**DUF86 domain-containing protein (BT_0167) in Bacteroides thetaiotaomicron**

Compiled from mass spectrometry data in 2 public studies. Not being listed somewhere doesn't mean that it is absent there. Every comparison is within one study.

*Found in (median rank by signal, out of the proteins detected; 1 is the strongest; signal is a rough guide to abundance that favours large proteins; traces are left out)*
cultured cells — #1200 of 1900 (2 studies, 1000 to 1400)
cultured cells (Bacteroides thetaiotaomicron with Agathobacter rectalis) — #1300 of 2000 (1 study)

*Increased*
Bacteroides thetaiotaomicron VPI-5482 cultures in minimal medium | egg-white protein vs glucose as sole carbon source | 3.6-fold (n=3)
Bacteroides thetaiotaomicron VPI-5482 cultures in minimal medium | mucin vs glucose as sole carbon source | 3.1-fold (n=3)
Bacteroides thetaiotaomicron VPI-5482 cultures in minimal medium | egg-white protein vs yeast protein as sole carbon source | 1.7-fold (n=4)